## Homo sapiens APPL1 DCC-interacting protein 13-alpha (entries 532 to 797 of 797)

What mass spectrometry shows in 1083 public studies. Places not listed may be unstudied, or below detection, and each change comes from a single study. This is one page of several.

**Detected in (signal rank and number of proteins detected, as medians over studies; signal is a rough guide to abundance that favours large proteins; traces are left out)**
EGI-1 cells  rank 2800 of 5800 (1 study)
MUTZ-3 cells  rank 2400 of 4200 (1 study)
endothelial colony forming cells  rank 3300 of 8300 (1 study)
cancer cell lines  rank 3000 of 6900 (2 studies, 1900 to 4200)
PANC-1 cells  rank 3100 of 7200 (4 studies, 2300 to 4100)
2102Ep cells  rank 2100 of 3200 (1 study)
LN-229 cells  rank 2000 of 2900 (1 study)
SK-N-SH cells (Homo sapiens with West Nile virus)  rank 2100 of 3200 (1 study)
frontal lobe  rank 2000 of 3000 (1 study)
WaGa cells (Homo sapiens with Merkel cell polyomavirus)  rank 2400 of 4200 (1 study)
SNU-423 cells  rank 3000 of 6600 (1 study)
MCF-7 cells  rank 3000 of 6500 (18 studies, middle half 2400 to 3300)
liver  rank 2600 of 4800 (16 studies, middle half 2200 to 2800)
T cells  rank 2300 of 3900 (6 studies, 1900 to 2500)
A549-ACE2 cells (Homo sapiens with Severe acute respiratory syndrome coronavirus 2)  rank 2800 of 5700 (3 studies, 2600 to 3200)
podocytes  rank 2000 of 2900 (1 study)
A549 cells (Homo sapiens with Simian adenovirus Y25 with Severe acute respiratory syndrome coronavirus 2)  rank 3000 of 6400 (1 study)
HFFF2 cells  rank 3000 of 6700 (1 study)
iPSC-derived astrocytes (Homo sapiens with JC polyomavirus)  rank 3200 of 7600 (1 study)
astrocytes  rank 2300 of 4000 (3 studies, 1500 to 3000)
HD-MB03 cells  rank 2500 of 4300 (2 studies, 2400 to 2500)
THP-1 cells (Homo sapiens with Mycobacterium marinum)  rank 2100 of 3100 (1 study)
HFF-1 cells  rank 2600 of 4700 (4 studies, 1900 to 2700)
coronary artery smooth muscle cells  rank 2300 of 3600 (2 studies, 2000 to 2500)
Panc 10.05 cells  rank 2800 of 5500 (1 study)
placental villi  rank 2100 of 3200 (1 study)
SK-MEL-147 cells  rank 3400 of 8000 (1 study)
H1975 cells  rank 2100 of 3000 (1 study)
nasal epithelium ALI culture  rank 2500 of 4300 (1 study)
DU145 cells  rank 3000 of 6200 (2 studies, 2800 to 3200)
A549-ACE2 cells  rank 2900 of 5700 (3 studies, 2800 to 3300)
HEK293A cells  rank 2500 of 4400 (1 study)
pancreatic cancer cells  rank 3200 of 7000 (2 studies, 2700 to 3700)
OKF6/TERT1 cells  rank 2500 of 4100 (1 study)
bone marrow stromal stem cells  rank 2300 of 3700 (1 study)
SK-MEL-239 cells  rank 2600 of 4700 (1 study)
MDA-MB-468 cells  rank 3000 of 6200 (4 studies, 1800 to 4100)
astrocytes (Homo sapiens with Severe acute respiratory syndrome coronavirus 2)  rank 2900 of 5600 (1 study)
cultured cancer cells  rank 3500 of 8300 (1 study)
BJ-5ta cells  rank 3100 of 6400 (1 study)
colon cancer cells  rank 3000 of 6100 (1 study)
HFFF-TERT fibroblasts (Homo sapiens with human cytomegalovirus)  rank 2900 of 5800 (1 study)
H441 cells  rank 3400 of 7700 (2 studies, 3100 to 3700)
Ramos cells  rank 3200 of 6700 (2 studies, 2400 to 3900)
myotubes  rank 2700 of 4800 (1 study)
A431 cells  rank 3500 of 8000 (2 studies, 3300 to 3600)
MDA-MB-415 cells  rank 2500 of 4000 (1 study)
GP2d cells  rank 3100 of 6200 (1 study)
293T cells  rank 2900 of 5400 (2 studies, 1400 to 4300)
cultured adipocytes  rank 3000 of 6000 (1 study)
OVCAR-8 cells  rank 3100 of 6300 (2 studies, 2600 to 3700)
MEG-01 cells  rank 3400 of 7300 (2 studies, 2800 to 3900)
HCT116 cells  rank 3200 of 6700 (18 studies, middle half 2700 to 3600)
A431/CCKBR cells  rank 2300 of 3500 (1 study)
teratoma  rank 2300 of 3400 (1 study)
BeWo b30 cells  rank 2500 of 4000 (1 study)
hepatic stellate cells  rank 3200 of 6400 (1 study)
ERα-CALUX cells  rank 2700 of 4700 (1 study)
HepAD38 cells  rank 2600 of 4400 (1 study)
astrocytes (Homo sapiens with Human immunodeficiency virus 1 with Severe acute respiratory syndrome coronavirus 2)  rank 3000 of 5600 (1 study)
KM12L4a cells  rank 3000 of 5600 (1 study)
N/TERT keratinocytes  rank 2700 of 4700 (1 study)
U-87 MG cells  rank 3600 of 7900 (2 studies, 2300 to 4900)
SK-N-BE(2) cells  rank 3300 of 6600 (2 studies, 2900 to 3600)
Calu-3 cells  rank 3500 of 7400 (2 studies, 2900 to 4100)
iPSC-derived cardiomyocyte differentiation culture  rank 2700 of 4400 (1 study)
Expi293F cells  rank 2400 of 3400 (1 study)
KM12 cells  rank 3000 of 5500 (2 studies, 1700 to 4400)
tumor-associated macrophages  rank 2800 of 4700 (2 studies, 1300 to 4300)
cardiac fibroblasts  rank 2600 of 3900 (1 study)
SaOS-2 cells  rank 3000 of 5400 (2 studies, 2500 to 3500)
stem cell-derived islets  rank 2800 of 4700 (1 study)
AsPC-1 cells  rank 2600 of 4000 (1 study)
NCI-H23 cells  rank 3200 of 6100 (2 studies, 2100 to 4300)
A549 cells (Homo sapiens with Influenza A virus)  rank 3500 of 7100 (4 studies, 2700 to 5300)
HFF-1 cells (Homo sapiens with Human betaherpesvirus 5)  rank 3000 of 5100 (1 study)
DAOY cells  rank 3200 of 5900 (2 studies)
SCaBER cells  rank 3100 of 5400 (1 study)
tumor pericytes  rank 3200 of 5600 (1 study)
iPSC-derived midbrain progenitor cells  rank 3400 of 6700 (1 study)
oral squamous cell carcinoma  rank 2900 of 4600 (1 study)
ChiPS4 cells  rank 2600 of 3900 (1 study)
A549-ACE2 cells (Homo sapiens with Severe acute respiratory syndrome-related coronavirus)  rank 3200 of 5700 (1 study)
pelvis bone marrow  rank 3200 of 5500 (1 study)
AC16 cells  rank 3400 of 6500 (2 studies, 3300 to 3600)
low-grade serous ovarian carcinoma cell lines  rank 3200 of 5500 (1 study)
T2 cells  rank 3000 of 4700 (1 study)
umbilical vein endothelial cells  rank 3300 of 5900 (3 studies, 2700 to 3600)
HEL92.1.7 cells  rank 3300 of 5800 (1 study)
SCC13 cells  rank 2900 of 4400 (1 study)
K562 cells  rank 3700 of 7500 (11 studies, middle half 3300 to 4300)
SUM159PT cells  rank 3500 of 6400 (1 study)
Ewing sarcoma cells  rank 3700 of 7300 (1 study)
HMC3 cells  rank 4000 of 8100 (2 studies, 2800 to 5100)
PNT1A cells  rank 3200 of 5300 (1 study)
ovarian clear cell carcinoma cells  rank 3500 of 6100 (1 study)
hepatocytes  rank 3000 of 4500 (3 studies, 2700 to 3200)
A549 cells (Homo sapiens with Influenza B virus)  rank 3300 of 5300 (1 study)
IMR-90 cells  rank 3900 of 7500 (1 study)
gastric cancer cell lines  rank 3900 of 7500 (1 study)
head and neck squamous cell carcinoma tumor  rank 4300 of 9200 (1 study)
A673 cells  rank 3500 of 5900 (2 studies, 2800 to 4200)
NCI-H292 cells  rank 3500 of 6000 (1 study)
BE(2)-C cells  rank 3900 of 7400 (1 study)
iPSC-derived cardiac cells  rank 3800 of 6800 (1 study)
VL-17A cells  rank 3600 of 6100 (1 study)
vertebra bone marrow  rank 3400 of 5400 (1 study)
Huh7 cells (Homo sapiens with Severe acute respiratory syndrome coronavirus 2)  rank 3500 of 5900 (2 studies, 2000 to 5100)
iPSC-derived endothelial cells  rank 3800 of 6700 (1 study)
neural progenitor cells  rank 4000 of 7300 (3 studies, 2100 to 4300)
bile duct  rank 3200 of 4600 (1 study)
SK-N-BE(2)-C cells  rank 3200 of 4700 (1 study)
valve interstitial cells  rank 4100 of 7600 (1 study)
BLM cells  rank 4100 of 7700 (1 study)
HPAF-II cells  rank 3300 of 4900 (1 study)
UT-7 cells  rank 3600 of 5900 (1 study)
EBC-1 cells  rank 4000 of 7100 (1 study)
AGS cells  rank 3500 of 5300 (3 studies, 3300 to 3600)
SK-N-BE(2) cells (Homo sapiens with Human alphaherpesvirus 3)  rank 3600 of 5600 (1 study)
CD4+ CAR-T cells  rank 3500 of 5100 (1 study)
293T cells (Homo sapiens with Severe acute respiratory syndrome coronavirus 2)  rank 4200 of 7600 (1 study)
Hep3B2.1-7 cells  rank 4000 of 6600 (1 study)
A549 cells (Homo sapiens with Human adenovirus C serotype 5)  rank 3700 of 5600 (1 study)
MD55A3 cells  rank 4300 of 7700 (1 study)
KYSE-270 cells  rank 4600 of 8300 (1 study)
1BR3-hTERT cells  rank 4400 of 7400 (1 study)
MDA-MB-231-LM2 cells  rank 3800 of 5600 (1 study)
KCNR cells  rank 5000 of 8700 (1 study)
SW1990 cells  rank 4600 of 7000 (1 study)
LS1034 cells  rank 5000 of 7900 (1 study)
Huh7 cells (Homo sapiens with MERS coronavirus)  rank 4700 of 6900 (1 study)
Mast97 cells  rank 5600 of 8700 (1 study)
SU.86.86 cells  rank 5400 of 7900 (1 study)
MAST109 cells  rank 5700 of 8700 (1 study)

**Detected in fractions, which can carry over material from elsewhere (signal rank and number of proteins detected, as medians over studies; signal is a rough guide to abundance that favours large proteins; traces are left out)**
HEK293T cells, gel filtration complex fractions  rank 310 of 1500 (1 study)
seminal plasma, extracellular vesicles  rank 430 of 2200 (1 study)
angular gyrus, sarkosyl-insoluble fraction  rank 990 of 7500 (1 study)
Jurkat cells, extracellular vesicles  rank 1000 of 4600 (1 study)
cerebral cortex, synaptoneurosomes  rank 1200 of 5400 (1 study)
neuroblastoma xenograft, plasma membrane  rank 1100 of 4500 (1 study)
white matter, extracellular vesicles  rank 1000 of 3500 (1 study)
angular gyrus, Sarkosyl-soluble fraction  rank 1100 of 4000 (1 study)
cerebral cortex, microvessels  rank 1400 of 6100 (1 study)
engineered vascular tissue, soluble extract  rank 2000 of 8100 (1 study)
engineered vascular tissue, ECM-enriched extract (guanidine)  rank 2000 of 7800 (1 study)

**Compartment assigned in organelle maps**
cytosol  U2OS cells, Flp-In 293 cells, HEK293 cells, SGBS adipocytes, iNeurons, CFBE41o- cells, A549 cells

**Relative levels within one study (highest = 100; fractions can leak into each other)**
soft tissue cancer cell lines 100, thyroid cancer cells 97, haematopoietic and lymphoid cancer cell lines 79, prostate cancer cell lines 71, down to autonomic ganglia cancer cell lines 36
SK-BR-3 cells 100, HCC1569 cells 77, HCC1954 cells 71, HCC1187 cells 67, down to MCF7 cells 56
HCC1419 cells 100, BT-20 cells 65, HCC1143 cells 62, T47D cells 60, down to HCC38 cells 40
induced pluripotent stem cells 100, HT-29 cells 74, RKO cells 51
ME-1 cells 100, THP-1 cells 66, EOL-1 cells 60, MOLM-13 cells 57, down to UT-7 cells 11
COG-LL-394h cells 100, MHH-CALL-3 cells 75, COG-LL-319h cells 73, 380 cells 71, down to HPB-ALL cells 36
TT cells 100, COR-L24 cells 77, KYSE-270 cells 24, SU.86.86 cells 11
Jurkat cells 100, HEK293T cells 61, SK-N-AS cells 36, CAL-33 cells 29
HEK293T cells 100, RPE1 cells 78, U2OS cells 63, HCT116 cells 36
HLE cells 100, SNU-387 cells 92, HuH-6 cells 84, HuH-1 cells 76, down to Hep3B cells 34
Jurkat cells 100, NCI-H1975 cells 98, SK-MEL-2 cells 81, NCI-H2030 cells 72, down to K562 cells 26
PANC-1 cells 100, MIA PaCa-2 cells 82, HPAC cells 77, Panc 10.05 cells 69, down to AsPC-1 cells 19
HEK293 cells 100, Jurkat cells 82, GAMG cells 74, LNCaP cells 66, down to K562 cells 14
HLE cells 100, SNU-387 cells 91, Huh-6 cells 84, HuH-1 cells 76, down to Hep3B cells 34
SK-OV-3 cells 100, OVSAHO cells 99, NIH:OVCAR-3 cells 65, CaOV3 cells 65, down to IGROV1 cells 38
fractions of neural stem cells: cytosol 100, whole 79, nucleus 23
MOLM-16 cells 100, NOMO-1 cells 79, K562 cells 37
fractions of HEK293T cells: whole 100, microsomes 64, REEP5-positive ER membrane vesicles 55

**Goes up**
22Rv1 prostate cancer cells vs benign RWPE-1 cells, both in MEM — human 22Rv1 prostate cancer cells vs human RWPE-1 benign prostate epithelial cells — 2.9× (n=3)
term vs second trimester gestation — extracellular vesicles isolated from human amniotic fluid — 1.6× (n=6)
SARS-CoV-2 infection (24 h) vs mock — human Calu-3 cells — 1.3× (n=3)
day 70 vs day 0 of differentiation — human cerebral organoids derived from stem cells — 1.4× (n=4)
day 120 vs day 0 of differentiation — human cerebral organoids derived from stem cells — 1.5× (n=4)
conversion into adipocyte-like cells vs non-converted fibroblasts — normal human dermal fibroblasts cultured in vitro — 1.7× (n=6)
gefitinib-resistant HCC827/GR vs parental HCC827 — human HCC827 lung adenocarcinoma cells — 1.6× (n=3)
TSPAN3 overexpression vs CD63 overexpression — extracellular vesicles from human HEK-293T cells — 1.6× (n=3)
day 12 of HC3X differentiation vs day 0 undifferentiated — human induced pluripotent stem cells undergoing hepatogenic differentiation — 1.6× (n=4)
25 µM mitragynine (24 h) vs DMSO vehicle — human HT-29 colorectal adenocarcinoma cells — 1.7× (n=5)
induced hepatocytes vs iPSCs, both control — induced hepatocytes differentiated from human iPSCs in culture vs human induced pluripotent stem cells — 1.8× (n=5)
day 4 vs day 0 of neuronal differentiation — H9 human embryonic stem cells differentiating into induced neurons by NGN2 induction — 1.3× (n=2)
day 8 vs day 0 of neuronal differentiation — H9 human embryonic stem cells differentiating into induced neurons by NGN2 induction — 1.3× (n=2)
day 10 vs day 0 of neuronal differentiation — H9 human embryonic stem cells differentiating into induced neurons by NGN2 induction — 1.4× (n=2)
day 12 vs day 0 of neuronal differentiation — H9 human embryonic stem cells differentiating into induced neurons by NGN2 induction — 1.4× (n=2)
bicalutamide-resistant vs parental — human LNCaP prostate cancer cells grown as 3D organoids in matrix — 1.6× (n=4)
apalutamide-resistant vs parental — human LNCaP prostate cancer cells grown as 3D organoids in matrix — 1.5× (n=4)
LNCaP prostate cancer cells vs benign RWPE-1 cells, both in MEM — human LNCaP prostate cancer cells vs human RWPE-1 benign prostate epithelial cells — 1.8× (n=3)
MDA-MB-231 triple-negative breast cancer cells vs non-tumorigenic MCF-10A cells — human MDA-MB-231 breast cancer cells vs human MCF-10A breast epithelial cells — 1.7× (n=9)
radioresistant vs parental (radiosensitive) — human MDA-MB-231 triple-negative breast cancer cells — 1.6× (n=3)
radioresistant OE33R vs parental radiosensitive OE33P — human OE33 oesophageal adenocarcinoma cells — 1.5× (n=4)
PC3 prostate cancer cells vs benign RWPE-1 cells, both in MEM — human PC3 prostate cancer cells vs human RWPE-1 benign prostate epithelial cells — 1.7× (n=3)

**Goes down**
EBV infection (2 days) vs uninfected — primary B cells isolated from human peripheral blood and cultured — 1.9× (n=3)
EBV infection (4 days) vs uninfected — primary B cells isolated from human peripheral blood and cultured — 2.8× (n=3)
EBV infection (7 days) vs uninfected — primary B cells isolated from human peripheral blood and cultured — 2.8× (n=3)
EBV infection (14 days) vs uninfected — primary B cells isolated from human peripheral blood and cultured — 2.8× (n=3)
EBV infection (28 days) vs uninfected — primary B cells isolated from human peripheral blood and cultured — 3.1× (n=3)
adipogenic differentiation (14 days) vs undifferentiated — human bone marrow-derived mesenchymal stromal cells expanded in culture — 1.7× (n=5)
96 h after BCR stimulation vs before stimulation — primary chronic lymphocytic leukemia B cells from peripheral blood of patients, cultured ex vivo — 2.4× (n=6)
primary colorectal cancer tumour vs normal colon tissue — formalin-fixed paraffin-embedded tissue from colorectal cancer patients — 1.5× (n=16)
FBL knockdown vs scrambled control, 48 h — cultured human cells — 1.3× (n=3)
FBL knockdown vs scrambled control, 96 h — cultured human cells — 1.7× (n=3)
30 days of differentiation vs undifferentiated stem cells — human neocortex-derived neuroepithelial stem cell cultures — 1.5× (n=3)
Barrett's esophagus vs normal esophagus — esophageal biopsies from humans — 1.8× (n=5)
neoplastic parenchyma vs histologically healthy acinar parenchyma — microdissected parenchymal regions of pancreas from pancreatic ductal adenocarcinoma patients — 4.4× (n=9)
HCMV infection (72 h) vs mock, in wild-type cells — human HFF-1 foreskin fibroblasts — 1.5× (n=4)
day 5 vs day 0 of doxycycline-induced NGN3 differentiation — human NGN3-inducible iPSC-derived neurons (NGN3m line) differentiated in culture — 1.6× (n=3)
day 7 of differentiation vs day 0 iPSCs — human Ff-I01 iPSCs differentiated into hepatocyte-like cells in 2D culture — 1.7× (n=3)
day 17 of differentiation vs day 0 iPSCs — human Ff-I01 iPSCs differentiated into hepatocyte-like cells in 2D culture — 1.4× (n=2)
chronic BRAF-inhibitor resistant vs parental, both DMSO-treated — human K029A melanoma cells — 1.7× (n=3)
lung tumor vs normal tumor-adjacent tissue — lung tissue of non-small cell lung cancer patients — 1.6× (n=25)
M1 macrophages vs monocytes — monocyte-derived myeloid cells from healthy human blood donors vs monocytes from healthy human blood donors — 1.9× (n=3)
M2 macrophages vs monocytes — monocyte-derived myeloid cells from healthy human blood donors vs monocytes from healthy human blood donors — 1.7× (n=3)
IFN-γ (24 h) vs no IFN-γ, both with PTP4A1 siRNA — human NCI-H1944 lung adenocarcinoma cells — 1.3× (n=3)
pancreatoblastoma vs normal — formalin-fixed paraffin-embedded pancreas tissue from people — 1.7× (n=9)
pancreatic ductal adenocarcinoma vs normal — formalin-fixed paraffin-embedded pancreas tissue from people — 3.8× (n=9)
signet ring carcinoma cells vs non-cancerous epithelial cells — laser-microdissected cells from formalin-fixed prostate tissue of a patient with signet ring cell carcinoma — 1.8× (n=3)
enlarged cells vs contact-inhibited cells, both in palbociclib for 6 days — human RPE1 cells arrested in G1 with palbociclib — 1.3× (n=3)
PIK3R2 siRNA vs nonspecific siRNA — human SKOV3 ovarian cancer cells — 1.8× (n=3)

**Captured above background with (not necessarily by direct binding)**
wild-type HA-N-MYC pull-down vs control pull-down — anti-HA pull-downs from human HEK293 cells — 2.5× (n=2)
TurboID-TMEM192 vs cytosolic TurboID-NES, both after starvation and replenishment — streptavidin pull-downs of biotinylated proteins from human Flp-In T-REx 293 cells expressing TurboID fusions — 7× (n=3)
BirA*-PHF21A pull-down vs BirA*-NLS — streptavidin pull-downs from human HEK293T cells transiently expressing BirA* fusion proteins — 3.7× (n=3)
miniTurbo-CSNK1G1 (30 min biotin) vs miniTurbo-V5 alone (60 min biotin) — streptavidin pull-downs from human HEK293T cells — quantified only in CK1γ1 bait (n=3)
PSMA4-BirA* pull-down vs BirA* alone — streptavidin pull-downs from human HEK293T (Flp-In T-REx 293) cells with tetracycline-induced expression of the biotin ligase BirA*, grown with biotin — 2.5× (n=4)
EPHA2-BirA*-FLAG BioID vs YFP-BirA*-FLAG control — streptavidin pull-downs from human HEK293 T-REx cells expressing BirA*-FLAG fusions, induced with tetracycline and treated with biotin — 6× (n=3)
EV RNA-tagged pull-down vs control, 3 h co-incubation — RNA-binding protein pull-downs from human Jurkat T cells co-incubated with EVs from RBE cells — quantified only in EV RNA 3 h (n=3)
EV RNA-tagged pull-down vs control, 5 h co-incubation — RNA-binding protein pull-downs from human Jurkat T cells co-incubated with EVs from RBE cells — quantified only in EV RNA 5 h (n=3)
Kv1.3-TurboID fusion pull-down vs non-TurboID control pull-down — streptavidin pull-downs of biotinylated proteins from human Jurkat T cells — quantified only in Kv1.3-TurboID (n=3)
IFNAR1-TurboID vs Lyn11-GFP-TurboID, no IFN-α2 — streptavidin pull-downs of biotinylated proteins from human MRC-5/hTERT lung fibroblasts expressing TurboID fusions — 42× (n=2)
IFNAR1-TurboID vs Lyn11-GFP-TurboID, both with IFN-α2 for 20 min — streptavidin pull-downs of biotinylated proteins from human MRC-5/hTERT lung fibroblasts expressing TurboID fusions — 20× (n=3)
IFNAR1-TurboID vs Lyn11-GFP-TurboID, both with IFN-α2 for 60 min — streptavidin pull-downs of biotinylated proteins from human MRC-5/hTERT lung fibroblasts expressing TurboID fusions — 14× (n=3)

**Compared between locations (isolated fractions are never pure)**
primary adipocytes vs stromal vascular fraction — Homo sapiens — 1.9× lower (n=7)
immune-enriched vs tumor-enriched cellular neighborhood — archival FFPE triple-negative breast cancer tissue, laser-microdissected cellular neighborhoods — 1.5× higher (n=4)
nucleus vs cytosol, resting cells — Homo sapiens CD4+ T cells — 4.2× lower (n=3)
membrane/organelle fraction vs cytosol, resting cells — Homo sapiens CD4+ T cells — 3.4× lower (n=3)
CD8+ T cells vs B cells — Homo sapiens — 5.9× lower (n=4)
isolated cerebral vessels vs bulk cortical tissue — cortical brain tissue of healthy adult humans — 3.1× lower (n=4)
FOXJ1-positive vs FOXJ1-negative epithelium — laser-microdissected epithelial cells from human fallopian tube lesions and high-grade serous carcinoma — 1.9× lower (n=25)
fibroblasts vs iPSCs — Homo sapiens — 1.3× higher (n=3)
yellow vs red HAVOC partition — FFPE IDH-wild-type glioblastoma tissue sections — 1.5× higher (n=3)
nuclear fraction vs cytoplasmic fraction — Homo sapiens HEK293F cells — 1.9× lower (n=4)
microsomes vs cell lysate — human HEK293T cells expressing cleavable epitope-tagged REEP5 — 1.6× lower (n=3)
HLE cells vs PH5CH hepatocytes — Homo sapiens — 2.3× higher (n=3)
HT-29 cells vs iPSCs — Homo sapiens — 1.3× lower (n=3)
neurites vs somata, wild-type ZNF804A — Homo sapiens iPSC-derived cortical neurons — 1.6× higher (n=5)
KURAMOCHI vs OVSAHO cells — Homo sapiens — 1.7× lower (n=6)
liver sinusoidal endothelial cells vs hepatocytes — Homo sapiens — 1.7× higher (n=3)
low-density vs normal-density neutrophils, both from G-CSF-treated donors — Homo sapiens — 1.6× lower (n=6)
monocytes vs CD8+ T cells — Homo sapiens — 2.9× higher (n=4)
nucleus vs whole cell input — human neural stem cells — 3.4× lower (n=4)
nucleus vs cytosol — human neural stem cells — 4.4× lower (n=4)
RKO cells vs iPSCs — Homo sapiens — 2× lower (n=3)
fibroblast-like synoviocytes vs mesenchymal stromal cells — Homo sapiens — 1.5× higher (n=5)

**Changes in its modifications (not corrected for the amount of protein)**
S401 phosphorylation (Q9UKG1): carboplatin vs untreated, control siRNA — human 59M ovarian cancer cells — 3.1× lower (n=4)
S401 phosphorylation (Q9UKG1): 30 min anti-IgM stimulation vs unstimulated, both with DMSO solvent — human BL-2 Burkitt lymphoma cells — 1.4× lower (n=2)
S401 phosphorylation (Q9UKG1): 10% serum (10 min) vs untreated — human cardiac myocytes (HCM) in culture — 2× lower (n=4)
S401 phosphorylation (Q9UKG1): 10% serum (10 min) vs untreated — human DLD-1 cells — 1.6× lower (n=4)
S401 phosphorylation (Q9UKG1): Salmonella infection (30 min) vs uninfected — human HCT116 cells — 3.5× lower (n=3)
S401 phosphorylation (Q9UKG1): Salmonella infection for 2 h vs 30 min — human HCT116 cells — 1.8× higher (n=3)
S401 phosphorylation (Q9UKG1): 14H SGK inhibitor vs DMSO, both with IGF1 — human HEK293 cells — 1.5× lower (n=3)
S401 phosphorylation (Q9UKG1): glucagon vs vehicle — human hepatocellular carcinoma cells, phosphopeptide-enriched — 3.6× lower (n=4)
S401 phosphorylation (Q9UKG1): calcium ionophore-derived EVs (30 min) vs PBS — human HMEC-1 microvascular endothelial cells — 1.9× lower (n=3)
S401 phosphorylation (Q9UKG1): tamoxifen-resistant (TAMR) vs parental, both serum-starved and unstimulated — human MCF7 breast cancer cells — 6.6× lower (n=3)
S401 phosphorylation (Q9UKG1): MRTX1257 (24 h) vs DMSO — human MIA PaCa-2 pancreatic cancer cells — 1.3× higher (n=4)
S401 phosphorylation (Q9UKG1): DYRK1B-SFB overexpression (doxycycline, 36 h) vs DYRK1B control line — human RPE1 epithelial cells — 1.5× lower (n=2)
S401 phosphorylation (Q9UKG1): 1Ins analog (10 nM, 15 min) vs unstimulated — human SH-SY5Y neuroblastoma cells, serum-starved for 4 h — 1.6× lower (n=6)
S401 phosphorylation (Q9UKG1): SCF (8 min) vs untreated — human skin-derived mast cells cultured from skin — 2.8× lower (n=3)
S401 phosphorylation (Q9UKG1): SCF (30 min) vs untreated — human skin-derived mast cells cultured from skin — 3.1× lower (n=3)
S401 phosphorylation (Q9UKG1): SCF (8 min) vs untreated — human skin-derived mast cells cultured from foreskin tissue — 2.8× lower (n=3)
S401 phosphorylation (Q9UKG1): SCF (30 min) vs untreated — human skin-derived mast cells cultured from foreskin tissue — 3.1× lower (n=3)
S401 phosphorylation (Q9UKG1): 10 µM L41 (72 h) vs untreated — human U251 glioblastoma cells — 2.8× higher (n=4)
S693 phosphorylation (Q9UKG1): 10% serum (10 min) vs untreated — human cardiac myocytes (HCM) in culture — 34× higher (n=4)